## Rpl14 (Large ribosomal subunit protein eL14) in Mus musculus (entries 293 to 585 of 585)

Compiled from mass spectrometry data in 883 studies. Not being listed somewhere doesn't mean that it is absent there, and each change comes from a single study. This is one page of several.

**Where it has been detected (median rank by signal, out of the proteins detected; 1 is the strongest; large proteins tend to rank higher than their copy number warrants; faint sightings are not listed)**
quadriceps muscle | no. 780 of 3100 (3 studies, 390 to 1300)
cochlea | no. 500 of 1300 (1 study)
4-cell embryo | no. 650 of 2000 (3 studies, 550 to 760)
kidney abscess (Mus musculus with Staphylococcus aureus) | no. 670 of 2100 (1 study)
visceral adipose tissue | no. 1200 of 6300 (2 studies, 720 to 1700)
round spermatids | no. 1200 of 6100 (2 studies, 570 to 1800)
hippocampus | no. 970 of 4100 (39 studies, middle half 690 to 1600)
colon epithelium (Mus musculus with Citrobacter rodentium) | no. 1200 of 6300 (1 study)
muscle | no. 920 of 3500 (3 studies, 460 to 2200)
tear fluid | no. 570 of 1300 (2 studies, 530 to 610)
sublingual gland | no. 980 of 3900 (1 study)
striatum | no. 1100 of 5200 (8 studies, middle half 770 to 1900)
brainstem | no. 1100 of 5000 (2 studies, 220 to 2000)
type II pneumocytes | no. 640 of 1600 (1 study)
aorta | no. 950 of 3600 (5 studies, 560 to 1200)
embryo head | no. 1400 of 7400 (1 study)
heart infarct border zone | no. 860 of 2900 (1 study)
ovary | no. 1400 of 6900 (2 studies, 1100 to 1600)
sperm | no. 1100 of 4200 (3 studies, 880 to 1400)
B cells | no. 1300 of 6000 (3 studies, 350 to 3800)
brain | no. 1300 of 5200 (40 studies, middle half 840 to 1800)
blood plasma | no. 860 of 2400 (1 study)
olfactory bulb | no. 1100 of 3600 (3 studies, 490 to 1100)
abscess interface (Mus musculus with Staphylococcus aureus) | no. 870 of 2200 (1 study)
cultured hippocampal neurons | no. 1200 of 4400 (1 study)
subcutaneous adipose tissue | no. 1500 of 6200 (2 studies, 670 to 2300)
1-cell embryo | no. 840 of 2000 (2 studies, 490 to 1200)
Hoxb8-FL cells | no. 970 of 2600 (1 study)
NCU10K cells | no. 1100 of 3600 (1 study)
forebrain | no. 1300 of 4700 (2 studies, 720 to 1900)
cone photoreceptors | no. 690 of 1100 (1 study)
trachea | no. 700 of 1100 (1 study)
dorsal root ganglion macrophages | no. 900 of 1900 (1 study)
neocortex | no. 1500 of 5100 (1 study)
lung neutrophils | no. 1300 of 4000 (2 studies, 1100 to 1600)
superior mesenteric artery | no. 1100 of 2400 (1 study)
2-cell embryo | no. 930 of 1800 (2 studies, 870 to 990)
circle of Willis | no. 1400 of 4000 (1 study)
pancreatic ductal adenocarcinoma xenograft (Homo sapiens with Mus musculus) | no. 1200 of 2800 (1 study)
cecal contents (microbial community with Mus musculus) | no. 950 of 1800 (1 study)
ML-1 cells | no. 1900 of 7000 (1 study)
flexor digitorum brevis muscle | no. 930 of 1700 (1 study)
prefrontal cortex | no. 1700 of 5600 (4 studies, 950 to 3300)
cerebrospinal fluid | no. 1100 of 2000 (2 studies, 910 to 1200)
peripheral nerve | no. 1300 of 2900 (1 study)
spleen T cells | no. 1400 of 3300 (1 study)
medial prefrontal cortex | no. 1200 of 2400 (1 study)
cerebral microvessels | no. 1200 of 2300 (1 study)
muscle-tendon junction | no. 1500 of 3400 (1 study)
synovial fluid | no. 1200 of 2000 (1 study)
nucleus accumbens | no. 1100 of 1900 (3 studies, 380 to 1200)
activated T cells | no. 1300 of 2300 (1 study)
activated splenocytes | no. 1900 of 5000 (1 study)
diaphragm | no. 2200 of 6100 (1 study)
rectus femoris muscle | no. 1600 of 2700 (1 study)
hippocampal graft (Homo sapiens with Mus musculus) | no. 2900 of 7600 (1 study)
mammary xenograft tumor (Homo sapiens with Mus musculus) | no. 3100 of 8100 (1 study)
lung fibroblasts | no. 2900 of 7100 (1 study)
ventral tegmental area | no. 2100 of 3200 (1 study)
liver sinusoidal endothelial cells | no. 3600 of 6500 (1 study)
skin fibroblasts | no. 3300 of 5400 (1 study)

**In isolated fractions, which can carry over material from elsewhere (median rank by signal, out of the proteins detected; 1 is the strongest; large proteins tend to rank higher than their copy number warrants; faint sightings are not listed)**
forebrain, ribosome-enriched fraction | no. 4 of 400 (1 study)
neocortex, 80S ribosomes | no. 23 of 2200 (1 study)
C2C12 cells, cytoplasm | no. 53 of 6900 (1 study)
leptotene/zygotene spermatocytes, chromatin | no. 26 of 1700 (1 study)
B16-F10 cells, protein aggregates | no. 29 of 1400 (1 study)
pluripotent stem cells, chromatin | no. 66 of 5600 (1 study)
small intestinal epithelial cells, cytosol | no. 63 of 4900 (1 study)
neocortex, polysomes | no. 40 of 2000 (1 study)
embryonic stem cells, ribosome-associated proteins | no. 25 of 730 (1 study)
embryonic tissues, ribosomes | no. 23 of 570 (1 study)
frontal cortex, synaptosomes | no. 66 of 3000 (1 study)
mesothelial cells, membranes | no. 94 of 6000 (1 study)
bone marrow, cytoplasm | no. 100 of 7300 (1 study)
J774 macrophages, light membranes | no. 69 of 3100 (1 study)
Neuro-2a cells, soluble fraction | no. 45 of 1300 (1 study)
induced regulatory T cells, cell surface | no. 63 of 2400 (1 study)
pachytene/diplotene/diakinesis spermatocytes, chromatin | no. 61 of 2000 (1 study)
small intestinal epithelial cells, membranes | no. 110 of 6400 (1 study)
hepatic stellate cells, cytosol | no. 78 of 3100 (1 study)
cortical neuron soma, soma | no. 110 of 5800 (1 study)
embryonic stem cells, ribosome pellet | no. 40 of 730 (1 study)
RAW264.7 cells, exosomes | no. 43 of 790 (1 study)
mesothelial cells, cytosol | no. 100 of 4200 (1 study)
brain, extracellular vesicles | no. 75 of 2300 (2 studies, 64 to 86)
iKras PDAC cells, RNA-bound proteins (OOPS interface) | no. 75 of 2200 (1 study)
GT1-7 cells, mitochondria | no. 95 of 3400 (1 study)
embryonic stem cells, nucleus | no. 120 of 5400 (2 studies, 46 to 190)
GT1-7 cells, light organelle pellet | no. 96 of 3500 (1 study)
thymus, ribosomes | no. 26 of 230 (1 study)
pancreas, extracellular matrix-enriched fraction | no. 60 of 1200 (1 study)
kidney, ribosomes | no. 34 of 310 (1 study)
splenic dendritic cells, intracellular compartment | no. 77 of 1500 (1 study)
4T1 cells, small extracellular vesicles | no. 120 of 3300 (2 studies, 81 to 150)
bone marrow, membranes | no. 200 of 8500 (1 study)
embryonic stem cells, acid-extracted histones | no. 74 of 1200 (1 study)
Engelbreth-Holm-Swarm sarcoma, extracellular matrix | no. 94 of 1600 (1 study)
testis, 80S ribosomes | no. 93 of 1400 (1 study)
E0771 LM2 cells, plasma membrane | no. 150 of 3300 (1 study)
liver, ribosomes | no. 42 of 280 (1 study)
bone marrow neutrophils, neutrophil extracellular traps | no. 180 of 4600 (1 study)
cancer-associated fibroblasts, culture medium | no. 150 of 3400 (1 study)
cerebral cortex, cytosol | no. 240 of 8200 (1 study)
MC3T3-E1 cells, matrix vesicles | no. 110 of 1600 (1 study)
adipocytes, extracellular vesicles | no. 120 of 1800 (1 study)
Neuro-2a cells, insoluble fraction | no. 79 of 800 (1 study)
RAW264.7 osteoclast-like cells, extracellular vesicles | no. 72 of 610 (1 study)
hepatic stellate cells, membranes | no. 180 of 3900 (1 study)
pancreas, peptide fraction (molecular weight cut-off filtrate) | no. 73 of 510 (1 study)
heart, decellularized extracellular matrix | no. 170 of 2600 (1 study)
C2C12 cells, nucleus | no. 260 of 5800 (1 study)
stem cells, chromatin | no. 230 of 4300 (1 study)
hippocampus, cytosol | no. 320 of 7800 (1 study)
brown adipocytes, mitochondria | no. 210 of 3200 (1 study)
embryonic stem cells, cytosol | no. 220 of 3300 (1 study)
brain, ribosomes | no. 73 of 340 (1 study)
K7M2 cells, extracellular vesicles | no. 110 of 700 (1 study)
cytotoxic T cells, culture medium | no. 140 of 1000 (1 study)
iKras PDAC cells, OOPS organic phase | no. 220 of 2600 (1 study)
macrophages, ribosomes | no. 160 of 1400 (1 study)
pancreas, soluble fraction | no. 280 of 4000 (1 study)
liver, membranes | no. 270 of 3500 (1 study)
tail tendon, soluble fraction | no. 230 of 2600 (1 study)
liver, nuclear extract | no. 370 of 6500 (1 study)
embryonic stem cells, mitotic chromosomes | no. 260 of 3100 (1 study)
retina, membranes | no. 250 of 2600 (2 studies, 220 to 280)
dermal microvascular endothelial cells, extracellular vesicles | no. 280 of 3300 (1 study)
liver, post-nuclear supernatant | no. 320 of 3800 (1 study)
tail tendon, high salt/SDS extract | no. 170 of 1100 (1 study)
skeletal muscle, insoluble fraction | no. 220 of 1800 (1 study)
bone marrow neutrophils, neutrophil extracellular traps (Mus musculus with SFTS virus) | no. 340 of 4200 (1 study)
Matrigel, extracellular matrix | no. 110 of 460 (1 study)
cortical neurons, membranes | no. 230 of 1900 (1 study)
brain, pericentric heterochromatin | no. 280 of 2800 (1 study)
C2C12 cells, extracellular vesicles | no. 120 of 540 (1 study)
splenic dendritic cells, plasma membrane | no. 200 of 1400 (1 study)
RAW264.7 cells, extracellular vesicles | no. 180 of 930 (1 study)
liver, nucleus | no. 310 of 2800 (1 study)
liver, cytoplasm | no. 490 of 6600 (1 study)
gonadal white adipocytes, culture medium | no. 500 of 6900 (1 study)
cytotoxic T cells, extracellular vesicles | no. 240 of 1500 (1 study)
T-cell blasts, exosomes | no. 350 of 3100 (1 study)
dental epithelium, nucleus | no. 280 of 2000 (1 study)
embryonic fibroblasts, membranes | no. 380 of 3700 (1 study)
B16-F10 cells, extracellular vesicles | no. 240 of 1400 (2 studies, 170 to 310)
C2C12 myotubes, culture medium | no. 220 of 1200 (1 study)
bone marrow-derived dendritic cells, phagosomes | no. 320 of 2300 (1 study)
4T1 cells, extracellular vesicles | no. 230 of 1100 (1 study)
bone marrow-derived macrophages, culture medium | no. 240 of 1200 (1 study)
brain endothelial cells, culture medium | no. 320 of 2000 (1 study)
cultured cancer cell lines, extracellular vesicles | no. 260 of 1400 (1 study)
cerebral cortex, synaptosomes | no. 640 of 8100 (1 study)
hippocampus, soluble fraction | no. 270 of 1500 (1 study)
embryonic stem cells, chromatin | no. 450 of 3400 (6 studies, 150 to 940)
liver, mitochondria | no. 380 of 2300 (4 studies, 200 to 670)
brain, nucleus | no. 440 of 3100 (1 study)
liver, pericentric heterochromatin | no. 380 of 2100 (1 study)
retina photoreceptor segments, photoreceptor segments | no. 490 of 3000 (1 study)
T-cell blasts, T-cell immunological synaptosomes | no. 510 of 3300 (1 study)
intestinal organoids, mitochondria | no. 460 of 2700 (1 study)
hepatocytes, culture medium | no. 330 of 1400 (1 study)
inferior colliculus, synaptosome-enriched P2 fraction | no. 620 of 4700 (1 study)
epiblast stem cells, chromatin | no. 580 of 4000 (1 study)
fibroblasts, culture medium | no. 420 of 1900 (2 studies, 300 to 530)
heart left ventricle, soluble fraction | no. 600 of 3800 (1 study)
skeletal muscle, soluble fraction | no. 540 of 3100 (1 study)
hippocampus, P2 membrane fraction | no. 520 of 2900 (1 study)
heart, mitochondria | no. 540 of 3000 (1 study)
embryonic stem cells, nuclear extract | no. 620 of 3800 (1 study)
brain endothelial cells, extracellular vesicles | no. 720 of 4900 (1 study)
placenta, extracellular vesicles | no. 360 of 1200 (1 study)
kidney, nuclear extract | no. 880 of 7200 (1 study)
hippocampus, synaptosomes | no. 760 of 5000 (3 studies, 540 to 1100)
early differentiated embryonic stem cells, chromatin | no. 710 of 4200 (1 study)
lung, nuclear extract | no. 950 of 7400 (1 study)
primary hepatocytes, insoluble fraction | no. 520 of 2200 (1 study)
8661 pancreatic cancer cells, culture medium | no. 570 of 2600 (1 study)
B16-F1 cells, extracellular vesicles | no. 430 of 1500 (1 study)
lung, extracellular vesicles | no. 630 of 2600 (1 study)
hippocampus, synaptic membranes | no. 660 of 2900 (1 study)
cortical cultures, culture medium | no. 620 of 2500 (1 study)
brain microvessels, microvascular fragments | no. 1200 of 9100 (1 study)
hippocampus, autophagic vesicles | no. 540 of 1800 (1 study)
cortical cultures, culture medium (Mus musculus with Human alphaherpesvirus 1) | no. 640 of 2600 (1 study)
embryonic fibroblasts, cytoplasm | no. 580 of 2000 (1 study)
spinal cord, insoluble fraction | no. 820 of 3800 (1 study)
retina outer nuclear layer, outer nuclear layer | no. 760 of 3200 (1 study)
heart, membranes | no. 840 of 3800 (2 studies, 450 to 1200)
9091 pancreatic cancer cells, culture medium | no. 730 of 2700 (1 study)
kidney, extracted fraction | no. 690 of 2300 (1 study)
striatum, synaptosomes | no. 1300 of 7800 (1 study)
liver, extracellular matrix | no. 820 of 2800 (1 study)
prefrontal cortex, synaptic membranes | no. 860 of 3100 (1 study)

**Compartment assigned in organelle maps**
ribosome | kidney, liver, tibialis anterior muscle

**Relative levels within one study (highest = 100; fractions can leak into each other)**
blastocyst 100, morula 50, germinal vesicle oocytes 14, metaphase II oocytes 11, down to 2-cell embryo 6
liver 100, spleen 76, lung 72, kidney 51, down to skeletal muscle 27
liver 100, kidney 62, brain 19
intestinal crypt (Paneth cell-enriched) 100, intestinal villus 57, intestinal smooth muscle 24
thymus 100, spleen 67, lung 28, kidney 15
blastocyst 100, morula 56, 8-cell embryo 39, MII oocytes 28, down to late 2-cell embryo 18
liver 100, kidney 53, brain 35
bone marrow 100, spleen 88, liver 75, stomach 58, down to small intestine 2
paw skin 100, dorsal root ganglion 88, dorsal spinal cord 28, sciatic nerve 26
fractions of neural stem cells: cytosol 100, whole 55, nucleus 26
fractions of 4T1 cells: 2800 g pellet 100, small extracellular vesicles 91, large extracellular vesicles 78, blebbisomes 16, down to motile vesicles 2

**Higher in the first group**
mouse oocytes and preimplantation embryos; 8-cell embryo vs 4-cell embryo: 2x (n=3)
aorta arch of adult male Ldlr-/- mice; high-fat diet vs normal chow diet: 1.6x (n=5)
aorta segments of adult male Ldlr-/- mice; angiotensin II infusion vs saline: 1.7x (n=48)
aorta of Ldlr-deficient mice; high-fat diet vs regular chow diet, 6 months: 1.6x (n=4)
primary B cells from mouse lymph nodes, activated in culture; LPS + IL-4 stimulation vs naive: 1.8x (n=3)
primary B cells from mouse lymph nodes; activated vs naive: 3.2x (n=3)
CD19+ B cells sorted from lymph nodes of adult C57BL/6 mice; LPS and IL-4 (24 h) vs naive: 2.1x (n=3)
splenic CD23+ B cells from mice, purified and stimulated in vitro; TLR9 ligand added vs none, in wild-type B cells stimulated with anti-IgM and anti-CD40: 1.4x (n=4)
splenic CD23+ B cells from mice, purified and stimulated in vitro; TLR9 ligand added vs none, in Rock1 knockout B cells stimulated with anti-IgM and anti-CD40: 1.5x (n=4)
B cells purified from lymph nodes of adult C57BL/6 mice; anti-CD40 + IL-4 (40 h) vs naive: 1.9x (n=3)
B cells purified from lymph nodes of adult C57BL/6 mice; anti-IgM (40 h) vs naive: 2.1x (n=3)
B cells purified from lymph nodes of adult C57BL/6 mice; anti-IgM + anti-CD40 (40 h) vs naive: 2.1x (n=3)
B cells purified from lymph nodes of adult C57BL/6 mice; anti-IgM + anti-CD40 + IL-4 (40 h) vs naive: 2.1x (n=3)
B cells purified from lymph nodes of adult C57BL/6 mice; anti-IgM + IL-4 (40 h) vs naive: 1.9x (n=3)
blastocysts from C57BL/6J female x PWK/PhJ male mice, cultured in vitro from 8-cell embryos vs full-grown oocytes of C57BL/6J female mice; blastocyst vs full-grown oocyte: 4.1x (n=2)
corpus callosum of mice; lysolecithin lesion at 7 dpi vs no injection: quantified only in 7 dpi (n=4)
ribosome-associated proteins enriched by RAPIDASH from mouse E14 embryonic stem cells vs ribosome-containing sucrose cushion pellet from mouse E14 embryonic stem cells; RAPIDASH eluate vs sucrose cushion pellet: 1.6x (n=3)
medium conditioned for 24 h by gonadal white adipose tissue adipocytes from high-fat-diet-fed mice; medium from Atg7 knockout adipocytes vs medium from wild type adipocytes, both on high-fat diet: 1.5x (n=4)
immortalized bone-marrow-derived macrophages from mice; Pam3CSK4 (100 ng/mL, 6 h) vs untreated: 2.5x (n=3)
immortalized bone-marrow-derived macrophages from mice; extracellular Kdo2-lipid A (1 ng/mL, 24 h) vs untreated: 1.9x (n=3)
immortalized bone-marrow-derived macrophages from mice; Pam3CSK4 priming then transfected Kdo2-lipid A vs untreated: 1.8x (n=3)
immortalized bone-marrow-derived macrophages from mice; Pam3CSK4 priming then transfected lipid IVa vs untreated: 1.6x (n=3)
intestinal epithelial cells isolated from the colon of mice; wild-type Citrobacter rodentium infection vs uninfected: 1.4x (n=2)
extracellular vesicles from J774 mouse macrophage cultures; Coxiella burnetii infection vs uninfected: 1.8x
kidney of male mice; ischemia-reperfusion injury vs sham, both on control diet: 1.5x (n=3)
mitochondria isolated from liver of adult C3H/HeJ mice; DEN-induced tumor vs nontumor tissue of DEN-treated mice: 1.5x (n=9)
liver of adult C57BL/6 mice; NRF1 knockout vs control: 1.7x (n=12)
cultured primary mouse mast cells; IL-4 and IL-33 vs untreated: 1.6x (n=4)
cultured primary mouse mast cells; IgE, IL-4 and IL-33 vs untreated: 2x (n=4)
mouse oocytes and pre-implantation embryos, zona pellucida removed; morula vs 8-cell embryo: 5.4x (n=2)
naive CD4+ T cells purified from spleens of mice; 24 h activation with anti-CD3/CD28 vs resting, young mice: 1.8x (n=3)
mouse NIH/3T3 fibroblasts; cycloheximide vs control: 1.6x (n=4)
pancreas of mice; cerulein-induced acute pancreatitis vs sham: 1.6x (n=6)
primary hepatocytes isolated from liver of adult male C57BL/6NTac mice and 2D-cultured vs liver of adult male C57BL/6NTac mice; 24 h 2D culture of primary hepatocytes vs whole liver: 2.1x (n=8)
right ventricle of mice; Pkp2 conditional knockout vs control: 1.3x (n=5)
flow-sorted splenic CD4+ T cells from Plasmodium chabaudi-infected mice at day 6 of infection; activated (CD11a-positive) vs control (CD11a-negative) CD4+ T cells, in P2rx7 knockout mice: 1.7x (n=3)
striatum of mice; R6/2 vs non-carrier, both with astrocyte-targeted ZFP: 2.1x (n=3)

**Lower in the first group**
secreted proteins in concentrated culture supernatant of mouse 9091 pancreatic cancer cells; trametinib plus nintedanib (3 days) vs untreated: 1.6x (n=3)
adipocyte-derived extracellular vesicles from epididymal white adipose tissue of male C57BL/6J mice, isolated by ultracentrifugation; obese vs lean mice, ultracentrifugation-isolated AdEVs: 1.6x (n=4)
single pre-implantation mouse embryos; FOXO inhibitor vs none, both with L-carnitine under mTOR inhibitor for 2 days: 1.6x (n=4)
conditioned medium (secretome) of cultured wild-type mouse bone marrow-derived macrophages; M1 polarisation vs M0, wild-type macrophages: 2x (n=4)
cortex and hippocampus of mouse brain; Lamp2a knockout vs wild type: 1.6x (n=3)
brain of C57BL/6J mice; 4 weeks vs 1 week of age: 1.7x (n=9)
crude synaptic vesicle fraction from brains of mice; 3 months vs 1 month old, wild type: 1.6x (n=3)
neutrophils differentiated from mouse Hoxb8 cells for 4 days vs mouse Hoxb8 cell-derived progenitors, before differentiation; day 4 neutrophils vs day 0 progenitors, control cells: 2.1x (n=3)
kidney of male mice; methionine-deprived diet vs control diet, both after ischemia-reperfusion injury: 1.7x (n=3)
mouse oocytes and preimplantation embryos; late 2-cell embryo vs late 1-cell embryo: 1.5x (n=3)
whole lenses of postnatal day 30 C57BL/6J mice vs whole lenses of postnatal day 1 C57BL/6J mice; postnatal day 30 vs postnatal day 1, wild type: 1.5x (n=3)
liver of mice; liver-specific Lonp1 knockout vs wild type: 2.1x (n=3)
cytoplasmic fraction of livers from 3-month-old C57BL/6 mice; hepatocyte-specific Atg7 knockout vs control: 1.6x
liver of mice; high-fat diet vs normal chow diet: 1.6x (n=8)
quiescent primary lung fibroblasts from mice, grown to confluence in culture; 450 mOsm/l medium vs 350 mOsm/l control, both at 37 °C: 1.7x (n=2)
quiescent primary lung fibroblasts from mice, grown to confluence in culture; 32 °C vs 37 °C, both in 350 mOsm/l medium: 1.8x (n=2)
mouse lung tumor-derived cells expressing Eml4-Alk variant 3; lorlatinib vs DMSO: 1.7x (n=4)
matrix vesicles isolated from extracellular matrix of MC3T3-E1 mouse osteoblast cultures; day 21 vs day 7 of osteogenic differentiation: 4.8x (n=3)
SILAC heavy-labelled mouse MIN6 insulinoma cells; lean-mouse adipocyte EVs (SEC) vs vehicle: 1.8x (n=4)
SILAC heavy-labelled mouse MIN6 insulinoma cells; lean-mouse adipocyte EVs (ultracentrifugation) vs vehicle: 1.6x (n=4)
neocortex lysate of CD-1 mice; E15.5 vs E14: 2.5x (n=3)
polysome fraction from neocortex of CD-1 mice; E17 vs E15.5: 1.7x (n=3)
sorted blood reticulocytes of mice; Maea conditional knockout vs wild type: 1.4x (n=3)
tibialis anterior skeletal muscle of adult mice; p300/CBP double knockout (day 5) vs wild type: 1.4x (n=3)

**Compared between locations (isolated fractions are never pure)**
extracellular vesicles from mouse 4T1 breast cancer cells; MoVes vs small EVs: 38x lower (n=3)
extracellular vesicles from mouse 4T1 breast cancer cells; MoVes vs large EVs: 41x lower (n=3)
Mus musculus; brain capillary fraction vs whole brain lysate: 1.9x higher (n=4)
Mus musculus; isolated brain endothelial cells vs full brain tissue: 2.9x higher (n=4)
Mus musculus; GFP-positive interneurons vs GFP-negative cells, both sham: 2.1x higher (n=6)
Mus musculus; dorsal spinal cord vs dorsal root ganglia: 3x lower (n=6)
laser-capture microdissected regions of mouse small intestine; crypt region (Paneth cell-enriched) vs smooth muscle: 3.8x higher (n=3)
Mus musculus; kidney vs brain: 3.3x higher (n=2)
Mus musculus; kidney vs brain: 1.5x higher (n=2)
Mus musculus nuclear extract; kidney vs liver, ZT4: 2.4x lower (n=3)
Mus musculus nuclear extract; kidney vs liver, ZT7: 4.5x lower (n=3)
Mus musculus; liver vs kidney: 1.7x higher (n=4)
Mus musculus; liver vs brain: 5.3x higher (n=2)
Mus musculus; liver vs brain: 2.9x higher (n=2)
Mus musculus; lung vs kidney: 1.5x higher (n=3)
Mus musculus membranes; lung vs liver: 3.7x lower (n=3)
Mus musculus nuclear extract; lung vs liver, ZT7: 7x lower (n=3)
mouse neural stem cells; nucleus vs whole cell input: 1.9x lower (n=4)
mouse neural stem cells; nucleus vs cytosol: 3.5x lower (n=4)
Mus musculus; sorted mast cells vs total peritoneal exudate cells: 2.3x lower (n=6)
Mus musculus; outer nuclear layer vs photoreceptor segments, in control mice: 2.1x lower (n=6)
Mus musculus T-cell blasts; TIS vs parental cell lysate: 2.2x lower (n=3)

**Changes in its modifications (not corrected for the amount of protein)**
S139 phosphorylation (Q9CR57): mouse mammary tumour cells with a conditional p38a (Mapk14) allele, SILAC-labelled cultures, phosphopeptide-enriched; p38a deletion (4-hydroxytamoxifen) vs ethanol vehicle: 2.1x lower (n=7)
S139 phosphorylation (Q9CR57): mouse NIH3T3 cell clones stably expressing human Erk1; day 3 vs day 1 after plating, wild-type Erk1: 3.9x lower (n=3)
S139 phosphorylation (Q9CR57): mouse NMuMG mammary epithelial cells stably expressing the indicated construct; full-length Fgfr2 overexpression vs GFP: 1.5x lower (n=4)
S139 phosphorylation (Q9CR57): mouse NMuMG mammary epithelial cells stably expressing the indicated construct; Fgfr2 lacking exon 18 overexpression vs GFP: 1.9x lower (n=4)
S139 phosphorylation (Q9CR57): mouse NMuMG mammary epithelial cells stably expressing the indicated construct; Fgfr2 lacking exon 18 fused to Bicc1 vs full-length Fgfr2 fused to Bicc1: 1.8x lower (n=3)